# Bos taurus Golgi SNAP receptor complex member 1 (GOSR1) [Q2TBU3]

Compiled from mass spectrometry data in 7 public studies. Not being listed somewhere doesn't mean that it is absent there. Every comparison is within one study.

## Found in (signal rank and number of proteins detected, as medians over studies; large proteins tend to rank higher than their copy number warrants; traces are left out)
embryo: #710 of 1700 (1 study)
4-6 cell embryo: #710 of 1600 (1 study)
granulosa cells: #1200 of 4100 (1 study)
8-12 cell embryo: #860 of 1600 (1 study)
submandibular gland: #1700 of 3100 (1 study)
anterior pituitary: #2000 of 3800 (1 study)
myoblasts: #3000 of 4800 (1 study)
kidney: #3200 of 5200 (1 study)